CTAGE1 (cTAGE family member 2), Homo sapiens [Q96RT6]

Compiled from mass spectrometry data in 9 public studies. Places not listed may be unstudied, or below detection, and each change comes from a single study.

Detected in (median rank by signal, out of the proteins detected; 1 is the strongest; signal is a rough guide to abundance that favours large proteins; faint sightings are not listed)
MO3.13 cells — #700 of 1600 (1 study)
MDA-MB-231 cells — #4100 of 9500 (2 studies, 3500 to 4700)
SEM cells — #4200 of 8100 (1 study)
testis — #3600 of 5700 (1 study)
BE(2)-C cells — #4300 of 7400 (1 study)

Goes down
SARS-CoV-2 infection (24 h) vs mock [human Calu-3 cells]: 1.4× (n=3)

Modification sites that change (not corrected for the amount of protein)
S1182 phosphorylation (G3V599): SCF (8 min) vs untreated [human skin-derived mast cells cultured from skin]: 3.3× higher (n=3)
S491 phosphorylation (Q96RT6): 10% serum (10 min) vs untreated [human BT-474 cells]: 34× higher (n=4)
S491 phosphorylation (Q96RT6): 10% serum (10 min) vs untreated [human HaCaT cells]: 2.3× higher (n=4)
Y488 phosphorylation (Q96RT6): 10% serum (10 min) vs untreated [human cardiac myocytes (HCM) in culture]: 2.2× higher (n=4)
Y488 phosphorylation (Q96RT6): 10% serum (10 min) vs untreated [human HaCaT cells]: 150× lower (n=4)